**BUD23 (18S rRNA (guanine-N(7))-methyltransferase), Homo sapiens (entries 1 to 219 of 439)**

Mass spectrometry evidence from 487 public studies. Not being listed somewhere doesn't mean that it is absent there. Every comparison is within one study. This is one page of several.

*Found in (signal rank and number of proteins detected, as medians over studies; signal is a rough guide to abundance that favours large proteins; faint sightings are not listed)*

- LS180 cells; no. 840 of 11000 (1 study)
- Merkel cell carcinoma xenograft tumor (Homo sapiens with Mus musculus); no. 1200 of 11000 (1 study)
- skin tumor; no. 1100 of 6500 (1 study)
- Flp-In 293 cells; no. 1400 of 7700 (1 study)
- AGS cells; no. 1200 of 5300 (3 studies, 890 to 3400)
- cultured cancer cells; no. 1500 of 8300 (1 study)
- prostate cancer cells; no. 1600 of 9600 (1 study)
- MD55A3 cells; no. 1500 of 7700 (1 study)
- NCI-H23 cells; no. 1500 of 6100 (2 studies, 1200 to 1800)
- SK-MEL-2 cells; no. 1600 of 6600 (1 study)
- QBI-293 cells; no. 1700 of 7000 (1 study)
- H1299 cells; no. 1900 of 7500 (2 studies, 1800 to 1900)
- NLF cells; no. 1400 of 3600 (1 study)
- LP-1 cells; no. 2100 of 8100 (1 study)
- A431 cells; no. 2000 of 7900 (3 studies, 2000 to 2800)
- SK-MEL-147 cells; no. 2100 of 8000 (1 study)
- T cells; no. 1500 of 3900 (2 studies, 450 to 2500)
- SCC13 cells; no. 1600 of 4400 (1 study)
- Ramos cells; no. 1900 of 6600 (3 studies, 880 to 3600)
- colon organoids; no. 2100 of 7500 (1 study)
- VL-17A cells; no. 1900 of 6100 (1 study)
- BLM cells; no. 2100 of 7700 (1 study)
- ChiPS4 cells; no. 1500 of 3900 (1 study)
- trophectoderm-like cells; no. 2400 of 8600 (1 study)
- low-grade serous ovarian cancer cells; no. 1500 of 3400 (1 study)
- SW480 cells; no. 2300 of 7400 (6 studies, 1200 to 3400)
- HT-29 cells; no. 2300 of 7500 (5 studies, 2100 to 3700)
- HEK293 Flp-In cells; no. 2500 of 8400 (1 study)
- iPSC-derived midbrain progenitor cells; no. 2200 of 6700 (1 study)
- OE33 cells; no. 2100 of 5500 (1 study)
- LS174T cells; no. 2200 of 6000 (1 study)
- KM12 cells; no. 2200 of 5500 (2 studies, 2000 to 2400)
- B-ALL cells; no. 1200 of 1800 (1 study)
- 1321N1 cells; no. 3100 of 11000 (1 study)
- SW620 cells; no. 2500 of 6800 (3 studies, 2100 to 3400)
- GAMG cells; no. 2500 of 7000 (2 studies, 2300 to 2700)
- gastric cancer cell lines; no. 2600 of 7500 (1 study)
- HMy2.C1R cells; no. 2700 of 7700 (1 study)
- H1944 cells; no. 1600 of 2700 (1 study)
- NCI-H2030 cells; no. 2400 of 6200 (1 study)
- RKO cells; no. 2400 of 5900 (7 studies, 1800 to 4000)
- neural progenitor cells; no. 2600 of 7300 (3 studies, 2400 to 2900)
- 22Rv1 cells; no. 2200 of 5100 (6 studies, 390 to 3200)
- giant cell tumor of bone cells; no. 2600 of 7000 (1 study)
- osteosarcoma cells; no. 2600 of 7100 (1 study)
- SK-N-BE(2)-C cells; no. 2100 of 4700 (1 study)
- HAP1 cells; no. 2700 of 7100 (10 studies, middle half 1700 to 3100)
- A549 cells (Homo sapiens with Influenza A virus); no. 2700 of 7100 (4 studies, 2000 to 3000)
- NBL-S cells; no. 2000 of 3900 (1 study)
- ERα-CALUX cells; no. 2200 of 4700 (1 study)
- SEM cells; no. 2900 of 8100 (1 study)
- SW1463 cells; no. 3000 of 8600 (1 study)
- U2OS cells; no. 2600 of 6500 (12 studies, middle half 2300 to 3900)
- HCT116 cells; no. 2500 of 6000 (26 studies, middle half 2200 to 3100)
- A549-ACE2 cells (Homo sapiens with Severe acute respiratory syndrome-related coronavirus); no. 2500 of 5700 (1 study)
- HT-1080 cells; no. 2600 of 6200 (4 studies, 2400 to 3500)
- LS1034 cells; no. 2900 of 7900 (1 study)
- MIA PaCa-2 cells; no. 2600 of 6100 (7 studies, 1400 to 2900)
- HEK293 cells; no. 2800 of 7100 (28 studies, middle half 2300 to 3800)
- IMR-90 cells; no. 2900 of 7500 (1 study)
- TT cells; no. 3000 of 8100 (1 study)
- Kasumi-1 cells; no. 2200 of 4500 (2 studies, 1300 to 3100)
- H460 cells; no. 2300 of 4800 (2 studies, 640 to 4000)
- PC-3 cells; no. 2800 of 6900 (7 studies, 2400 to 5000)
- NCI-H1975 cells; no. 3000 of 7900 (1 study)
- SNU-C5 cells (Homo sapiens with Escherichia coli); no. 3200 of 9100 (1 study)
- OPM-2 cells; no. 3100 of 8100 (1 study)
- A549 cells (Homo sapiens with Influenza B virus); no. 2500 of 5300 (1 study)
- RPMI-8226 cells; no. 2700 of 6200 (2 studies, 2500 to 2900)
- SK-N-BE(2) cells; no. 2800 of 6800 (2 studies, 2200 to 3400)
- SU.86.86 cells; no. 3100 of 7900 (1 study)
- RS4;11 cells; no. 2600 of 5800 (1 study)
- KCNR cells; no. 3200 of 8700 (1 study)
- A2780 cells; no. 3000 of 7300 (3 studies, 2800 to 3400)
- SNU-C5 cells; no. 3100 of 8000 (1 study)
- Jurkat cells; no. 2900 of 6800 (9 studies, middle half 2800 to 3500)
- WM239A cells; no. 3000 of 7200 (1 study)
- PLB-985 cells; no. 2700 of 5900 (1 study)
- cancer cell lines; no. 2900 of 6900 (2 studies, 2900 to 3000)
- NB4 cells; no. 2700 of 6000 (1 study)
- K562 cells; no. 2900 of 6500 (18 studies, middle half 2100 to 3300)
- THP-1 cells; no. 2800 of 6100 (7 studies, 1800 to 3800)
- LM3 cells; no. 2600 of 5300 (1 study)
- SiHa cells (Homo sapiens with Human papillomavirus type 16); no. 2200 of 3900 (1 study)
- H1975 cells; no. 2000 of 3000 (1 study)
- SW480 and SW620 cells; no. 2200 of 3700 (1 study)
- A549-ACE2 cells; no. 2700 of 5700 (3 studies, 2500 to 3600)
- 451Lu cells; no. 2300 of 4000 (1 study)
- Caco-2 cells; no. 2600 of 5200 (5 studies, 1300 to 4400)
- OCI-AML3 cells; no. 2600 of 5100 (2 studies, 1300 to 3800)
- BE(2)-C cells; no. 2700 of 5400 (2 studies, 1900 to 3500)
- DU145 cells; no. 2900 of 6200 (2 studies, 2300 to 3400)
- cultured breast cell line; no. 3000 of 6900 (1 study)
- OECM-1 cells; no. 3000 of 6700 (1 study)
- EBC-1 cells; no. 3100 of 7100 (1 study)
- KM12C cells; no. 3000 of 6800 (1 study)
- T47D cells; no. 2800 of 5900 (3 studies, 2600 to 3200)
- lymphoma cell lines; no. 3500 of 9100 (1 study)
- PANC-1 cells; no. 3300 of 7800 (3 studies, 2000 to 3800)
- SH-SY5Y cells; no. 3100 of 7300 (14 studies, middle half 2200 to 3700)
- COR-L24 cells; no. 3400 of 8500 (1 study)
- GP2d cells; no. 2900 of 6200 (1 study)
- ES-2 cells; no. 2600 of 4800 (1 study)
- A549 cells; no. 3100 of 6900 (19 studies, middle half 2700 to 3600)
- DLD-1 cells; no. 3500 of 8900 (3 studies, 3500 to 3800)
- HEK293T cells; no. 3000 of 6300 (20 studies, middle half 2600 to 3400)
- CHME3 cells; no. 2300 of 3800 (1 study)
- A375 cells; no. 2900 of 6000 (10 studies, middle half 2500 to 3500)
- U937 cells; no. 3000 of 6100 (4 studies, 2700 to 3700)
- induced pluripotent stem cells; no. 3400 of 7800 (13 studies, middle half 1900 to 4000)
- MM.1S cells; no. 2900 of 5900 (7 studies, 1000 to 4200)
- UT-7 cells; no. 2900 of 5900 (1 study)
- bone marrow plasma cells; no. 2700 of 4900 (2 studies, 1800 to 3600)
- A673 cells; no. 3000 of 5900 (2 studies, 2400 to 3600)
- PNT1A cells; no. 2800 of 5300 (1 study)
- KYSE-270 cells; no. 3500 of 8300 (1 study)
- retinal pigment epithelium; no. 3300 of 7100 (1 study)
- colon cancer cells; no. 3000 of 6100 (1 study)
- KM12SM cells; no. 3200 of 6700 (1 study)
- HaCaT cells; no. 3600 of 8400 (3 studies, 3000 to 3900)
- MCF-7 cells; no. 3300 of 7200 (13 studies, middle half 2400 to 3900)
- VCaP cells; no. 3100 of 6300 (2 studies)
- medulloblastoma; no. 3500 of 8200 (1 study)
- TIG-3 cells; no. 3200 of 6700 (1 study)
- T-REx-293 cells; no. 3300 of 7100 (2 studies, 2800 to 3800)
- OVCAR-8 cells; no. 3200 of 6600 (1 study)
- colorectal adenoma; no. 3100 of 6300 (2 studies, 2800 to 3400)
- telencephalic organoids; no. 3000 of 5900 (1 study)
- articular chondrocytes; no. 3300 of 7200 (1 study)
- jejunal enteroids; no. 3200 of 6700 (1 study)
- medulloblastoma tumor; no. 3600 of 8300 (1 study)
- A549-ACE2 cells (Homo sapiens with Severe acute respiratory syndrome coronavirus 2); no. 3000 of 5700 (3 studies, 2700 to 3900)
- A375R cells; no. 3000 of 5600 (1 study)
- OVSAHO cells; no. 2800 of 5000 (1 study)
- HUVEC-CS cells; no. 3100 of 5900 (1 study)
- IGROV1 cells; no. 2900 of 5200 (1 study)
- SD-1 cells; no. 3000 of 5700 (1 study)
- fibroblasts (Homo sapiens with Human betaherpesvirus 5); no. 3300 of 6900 (1 study)
- Mast97 cells; no. 3700 of 8700 (1 study)
- A549 cells (Homo sapiens with Severe acute respiratory syndrome coronavirus 2); no. 3000 of 5500 (2 studies, 2000 to 3900)
- choroid plexus organoids; no. 3200 of 6300 (1 study)
- LNCaP cells; no. 3200 of 6400 (4 studies, 2500 to 5000)
- imBMEP-A cells; no. 2400 of 3500 (1 study)
- UM-UC-3 cells; no. 2900 of 5200 (1 study)
- bone marrow mesenchymal stem cells; no. 3400 of 7100 (1 study)
- JJN-3 cells; no. 3700 of 8400 (1 study)
- Huh7 cells (Homo sapiens with SARS coronavirus); no. 3300 of 6500 (1 study)
- MEG-01 cells; no. 3500 of 7400 (1 study)
- MEL202 R625G-DEG cells; no. 3600 of 7900 (1 study)
- Hs 578T cells; no. 3000 of 5500 (1 study)
- AsPC-1 cells; no. 3000 of 5300 (2 studies, 2500 to 3400)
- embryonic stem cells; no. 3700 of 8100 (4 studies, 3000 to 5200)
- SUM159PT cells; no. 3100 of 5500 (3 studies, 2800 to 4100)
- MAST109 cells; no. 3900 of 8700 (1 study)
- MelJuSo cells; no. 3400 of 6700 (1 study)
- CD34+ bone marrow cells; no. 2700 of 4100 (1 study)
- LX-2 cells; no. 3600 of 7300 (2 studies, 2900 to 4300)
- Flp-In T-REx 293 cells; no. 3800 of 8300 (1 study)
- BT-549 cells; no. 3500 of 7000 (3 studies, 3200 to 4500)
- HepG2 cells; no. 3700 of 7800 (11 studies, middle half 3100 to 4100)
- Huh7 xenograft tumor (Homo sapiens with Mus musculus); no. 2800 of 4400 (1 study)
- CD4+ T cells; no. 3700 of 7700 (2 studies, 2500 to 4900)
- HL-60 cells; no. 3200 of 5700 (3 studies, 2100 to 4000)
- DAOY cells; no. 3300 of 5900 (2 studies, 3200 to 3400)
- pluripotent stem cells; no. 3200 of 5600 (1 study)
- iPSC-derived neurons; no. 3400 of 6300 (2 studies, 2500 to 4300)
- U1 cells (Homo sapiens with Human immunodeficiency virus 1); no. 3400 of 6400 (1 study)
- fibroblasts; no. 3500 of 6800 (3 studies, 3200 to 4000)
- BT-474 cells; no. 3400 of 6100 (3 studies, 3100 to 3800)
- CaOV3 cells; no. 3100 of 5000 (1 study)
- AC16 cells; no. 3500 of 6500 (2 studies, 3400 to 3500)
- SK-MEL-239 cells; no. 3000 of 4700 (1 study)
- liver sinusoidal endothelial cells; no. 3600 of 6800 (1 study)
- rectal cancer; no. 2700 of 4000 (1 study)
- breast tumor; no. 3300 of 5800 (2 studies, 2200 to 4400)
- OV81.2 cells; no. 3700 of 7200 (1 study)
- SKM-1 cells; no. 3400 of 6000 (1 study)
- cerebral organoids; no. 3800 of 7500 (3 studies, 3400 to 4200)
- melanoma cells; no. 3800 of 7400 (1 study)
- naive T cells; no. 3200 of 5400 (1 study)
- RC-K8 cells; no. 3900 of 7800 (1 study)
- pancreas; no. 3500 of 6200 (1 study)
- NT2-D1 cells; no. 3100 of 4800 (1 study)
- NCI-H660 cells; no. 4300 of 9500 (1 study)
- THP-1 macrophages; no. 3200 of 5200 (2 studies, 2800 to 3600)
- iPSC-derived cardiomyocyte differentiation culture; no. 2900 of 4400 (1 study)
- neurons; no. 3400 of 5800 (1 study)
- diffuse intrinsic pontine glioma cells; no. 2800 of 4100 (1 study)
- mobilized peripheral blood CD34+ cells; no. 4100 of 8300 (1 study)
- MDA-MB-231 cells; no. 3700 of 6800 (10 studies, middle half 3200 to 4100)
- Caco-2 cells (Homo sapiens with Severe acute respiratory syndrome coronavirus 2); no. 3400 of 5900 (2 studies, 2500 to 4400)
- A1847 cells; no. 3000 of 4400 (1 study)
- KG-1 cells; no. 3500 of 6000 (1 study)
- SK-BR-3 cells; no. 3400 of 5700 (2 studies)
- CD8+ CAR-T cells; no. 3600 of 6400 (1 study)
- HEL cells; no. 3400 of 5500 (1 study)
- double-positive cells; no. 3400 of 5800 (1 study)
- MDA-MB-468 cells; no. 4300 of 8800 (2 studies, 3800 to 4700)
- HMC3 cells; no. 4100 of 8100 (2 studies, 3000 to 5200)
- NCI-H929 cells; no. 4200 of 8500 (1 study)
- U-87 MG cells; no. 4100 of 7900 (2 studies, 3500 to 4700)
- SK-MEL-28 cells; no. 4800 of 11000 (1 study)
- H9 embryonic stem cells; no. 3100 of 4600 (1 study)
- PSN1 cells; no. 4300 of 8900 (1 study)
- A-498 cells; no. 4000 of 7400 (1 study)
- NCI-H1568 cells; no. 3900 of 7200 (1 study)
- transplanted colon organoids; no. 3800 of 6700 (1 study)
- ME-1 cells; no. 3500 of 5800 (1 study)
- Calu-3 cells; no. 4000 of 7400 (2 studies, 3400 to 4500)
- neural stem cells; no. 4200 of 8400 (2 studies, 3800 to 4600)
- AML blasts; no. 3300 of 5000 (1 study)
- SK-OV-3 cells; no. 3200 of 4900 (1 study)
- blastocyst; no. 3500 of 5800 (1 study)
- HUVEC; no. 4100 of 7700 (2 studies)
- JeKo-1 cells; no. 3500 of 5500 (1 study)
- germinal vesicle oocytes; no. 3600 of 6000 (1 study)
- T2 cells; no. 3200 of 4700 (1 study)
- ML-2 cells; no. 3600 of 5800 (1 study)
- enteroids; no. 3800 of 6300 (1 study)